## IMK3 Probable leucine-rich repeat receptor-like protein kinase IMK3 in Arabidopsis thaliana

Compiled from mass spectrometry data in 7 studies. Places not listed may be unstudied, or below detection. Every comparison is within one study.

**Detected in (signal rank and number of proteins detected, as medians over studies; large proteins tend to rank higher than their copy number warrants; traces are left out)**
seed [no. 2100 of 7800 (1 study)]
root [no. 2300 of 7800 (2 studies, 2300 to 2400)]
dry seed [no. 1800 of 2800 (1 study)]
seedling [no. 3800 of 6800 (1 study)]
whole plant [no. 5400 of 10000 (1 study)]

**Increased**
Cvi-0 vs Col-0, imbibed seeds, polysomal fraction [seeds of Arabidopsis thaliana accession Cvi-0 vs seeds of Arabidopsis thaliana accession Col-0]: 2.1x (n=3)